**CARS2 – Cysteinyl-tRNA synthetase 2, mitochondrial, Chlorocebus sabaeus**

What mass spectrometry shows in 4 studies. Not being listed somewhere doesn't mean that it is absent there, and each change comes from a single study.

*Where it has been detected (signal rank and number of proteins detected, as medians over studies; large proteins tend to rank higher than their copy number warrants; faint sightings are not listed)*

Vero E6 cells  #2100 of 5100 (2 studies, 2000 to 2200)
Vero E6 cells (Chlorocebus sabaeus with Severe acute respiratory syndrome coronavirus 2)  #2000 of 4400 (3 studies, 690 to 2200)
COS-7 cells  #4500 of 7900 (1 study)